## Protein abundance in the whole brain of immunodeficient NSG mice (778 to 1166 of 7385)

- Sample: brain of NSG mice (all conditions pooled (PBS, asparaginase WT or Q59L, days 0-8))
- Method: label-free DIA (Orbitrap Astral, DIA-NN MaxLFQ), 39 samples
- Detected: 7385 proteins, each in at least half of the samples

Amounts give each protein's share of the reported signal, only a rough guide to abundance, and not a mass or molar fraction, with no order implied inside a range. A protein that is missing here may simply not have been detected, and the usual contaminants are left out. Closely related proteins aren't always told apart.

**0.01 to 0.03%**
- Abca12
- Abhd12
- Abi1
- Ablim2
- Abr
- Acaa1a
- Acaa2
- Acadm
- Acsl6
- Acyp1
- Adam22
- Add3
- Adss1
- Agk
- Ahcyl1
- Aifm1
- Ak3
- Ak4
- Akr1b10
- Alad
- Alcam
- Aldh1a1
- Aldh7a1
- Ank3
- Anks1b
- Ap1g1
- Ap3b2
- Arf4
- Arfgap1
- Arhgap1
- Arl1
- Arl3
- Arl8a
- Arpc5
- Asah1
- Ass1
- Atic
- Atl1
- Atp1b3
- Atp2b3
- Atp6v1g1
- Atp6v1g2
- Atp8a1
- Baiap2
- Bcas1
- Bcat1
- Blmh
- Blvra
- Bsn
- C4b
- Cab39
- Carhsp1
- Caskin1
- Cdk5
- Chchd3
- Chm
- Chmp4b
- Cirbp
- Cit
- Clasp2
- Clu
- Clybl
- Cmas
- Cntn6
- Cntnap1
- Coa3
- Copa
- Cops2
- Cops3
- Cops4
- Cops5
- Cops6
- Cpne6
- Crk
- Crkl
- Cryab
- Cse1l
- Csnk2a1
- Cstb
- Ctnna2
- Ctnnb1
- Ctnnd2
- Cul2
- Cul3
- Cyb5a
- Cyfip2
- Cyth1
- Cyth2
- Dars1
- Dbnl
- Dclk2
- Dctn3
- Ddc
- Ddost
- Decr1
- Dguok
- Dmxl2
- Dnajc5
- Dnajc6
- Dnpep
- Dpp10
- Dpp6
- Dync1li2
- Dynll2
- Dynlrb1
- Eci1
- Eci2
- Eef1b
- Eef1d
- Ehd1
- Ehd3
- Eif1
- Eif2s1
- Eif4e
- Eif4h
- Eif5
- Elavl1
- Elob
- Enoph1
- Epdr1
- Erh
- Erlin2
- Ermn
- Erp29
- Etfdh
- Exoc2
- Exoc5
- Fah
- Farsb
- Fbl
- Fgf1
- Fis1
- Fkbp3
- Fkbp4
- Flot2
- Fubp1
- G6pdx
- Gabra1
- Gabrb1
- Gabrg2
- Ganab
- Get3
- Gltp
- Gmfb
- Gmps
- Gnai2
- Gng13
- Gng3
- Gnpda1
- Gpm6b
- Gpr158
- Gprin1
- Gps1
- Gpx1
- Gria2
- Grin2a
- Grm3
- Gsk3b
- Gsn
- Gsr
- Gsto1
- Gstz1
- H1-5
- H3-5/H3c1/H3c2/…
- Hagh
- Hdgf
- Hepacam
- Hnrnpdl
- Hnrnph2
- Hnrnpul2
- Hp1bp3
- Hsbp1
- Hsd17b4
- Hspa1b/Hspa1a
- Hspa2
- Htt
- Hyou1
- Iars2
- Icam5
- Il1r1
- Ilf2
- Iqsec1
- Iscu
- Itpa
- Itpr1
- Kcna1
- Kif21a
- Kif2a
- L1cam
- Lancl2
- Lars1
- Lcp1
- Letm1
- Lin7a
- Lmnb1
- Lmnb2
- Lonp1
- Lrp1
- Lrpprc
- Lxn
- Macf1
- Mag
- Maob
- Map2k1
- Map2k2
- Mapk3
- Mapre1
- Mapre2
- Mark2
- Mat2a
- Matr3
- Mcts1
- Me1
- Mecp2
- Mgll
- Mrpl12
- Mtch1
- Mtch2
- Mtnd4
- Mtx1
- Myef2
- Myh10
- Myh9
- Myo18a
- Myorg
- Naca
- Nampt
- Nans
- Nap1l4
- Nars1
- Naxe
- Nbea
- Ncam2
- Nceh1
- Ndufa2
- Ndufaf2
- Ndufb7
- Ndufs6
- Nfs1
- Nfu1
- Nif3l1
- Nmral1
- Nnt
- Nono
- Nova1
- Nt5dc3
- Oat
- Pa2g4
- Pacsin2
- Padi2
- Pak2
- Pals2
- Pccb
- Pcdh1
- Pde1b
- Pdia4
- Pgd
- Phactr1
- Phyhip
- Pi4ka
- Pin1
- Pip4k2b
- Pip5k1c
- Plcb1
- Plpbp
- Pls3
- Pnpo
- Ppa2
- Ppib
- Ppm1b
- Ppm1h
- Ppp1cc
- Ppp1r1b
- Ppp1r9b
- Ppp2r5d
- Praf2
- Prkcb
- Prkce
- Prnp
- Prpf19
- Prps2
- Prrt2
- Prxl2a
- Psmb3
- Psmc2
- Psmc3
- Psmc4
- Psmc5
- Psmd14
- Psmd2
- Ptpn11
- Rab18
- Rab21
- Rabif
- Ranbp1
- Rap1a
- Rap1gap
- Rbfox1
- Rbm3
- Rbmx
- Rdx
- Rnh1
- Rnpep
- Rogdi
- Rpl10a
- Rpl12
- Rpl26
- Rpl27
- Rpl28
- Rpl3
- Rpl35
- Rpl38
- Rpl5
- Rpl8
- Rplp0
- Rps21
- Rps4x
- Rps6
- Rps7
- Rtcb
- Rtn3
- Samm50
- Scg2
- Scn1b
- Sdhc
- Sec22b
- Septin9
- Serbp1
- Serpina1a/Serpina1c
- Sgta
- Slc24a2
- Slc25a1
- Slc32a1
- Slc6a17
- Slc7a5
- Slc8a1
- Slc8a2
- Snap47
- Snrpd2
- Snrpe
- Snx2
- Src
- Srcin1
- Srm
- Srr
- Srsf3
- Srsf6
- Srsf7
- Stmn2
- Strap
- Stx7
- Surf4
- Syncrip
- Tardbp
- Tbc1d10b
- Tbcb
- Tceal5
- Tfg
- Them4
- Thop1
- Timm13
- Tln2
- Tmem11
- Tollip
- Tpd52l2
- Tpp2
- Trim2
- Tspan2
- Ttr
- Ttyh1
- Tuba8
- Twf1
- Txnrd1
- Ube2k
- Ube2m
- Uchl3
- Upk3b
- Uqcrq
- Usp9x
- Vapb
- Vcam1
- Vcpip1
- Vgf
- Vma21
- Vps26a
- Vps26b
- Washc5
- Wbp2
- Ykt6